== Bacillus subtilis yugU (UPF0047 protein YugU) [O05243] ==

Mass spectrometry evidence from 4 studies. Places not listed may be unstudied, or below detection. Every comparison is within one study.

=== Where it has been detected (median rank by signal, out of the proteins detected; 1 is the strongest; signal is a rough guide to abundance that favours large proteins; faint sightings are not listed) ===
- pellicle biofilm: no. 1200 of 2500 (1 study)
- cultured cells: no. 1100 of 1700 (1 study)

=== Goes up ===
- Bacillus subtilis PY79 wild-type cells | 3% ethanol (60 min) vs untreated | quantified only in WT ethanol (n=3)
- Bacillus subtilis PY79 cells with stop codons in rsbRA and rsbS and deletion of other stressosome components | 3% ethanol (60 min) vs untreated, in rsbRA/rsbS stop-codon strain | quantified only in Stop ethanol (n=3)
- Bacillus subtilis 168 cells grown in LB | transition phase vs late exponential phase, ymcA deletion | 3.7-fold (n=4)
- Bacillus subtilis 168 cells grown in LB | transition phase vs late exponential phase, (p)ppGpp0 mutant | quantified only in ppGpp0 transition (n=4)